Danio rerio Rho guanine nucleotide exchange factor 6 isoform X2 (arhgef6)

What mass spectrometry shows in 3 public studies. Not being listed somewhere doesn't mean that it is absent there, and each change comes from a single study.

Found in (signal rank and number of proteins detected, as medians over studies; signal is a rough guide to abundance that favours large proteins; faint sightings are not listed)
- PAC2 cells — rank 3500 of 6400 (1 study)
- larval trunk — rank 3800 of 6800 (1 study)
- embryo — rank 4700 of 7700 (1 study)

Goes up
- day 28 (late stationary phase) vs day 4 (early exponential phase), in zebrafish PAC2 embryonic cell line cultured cells: 2.2-fold (n=3)
- day 18 (early stationary phase) vs day 7 (mid-exponential phase), in zebrafish PAC2 embryonic cell line cultured cells: 1.7-fold (n=3)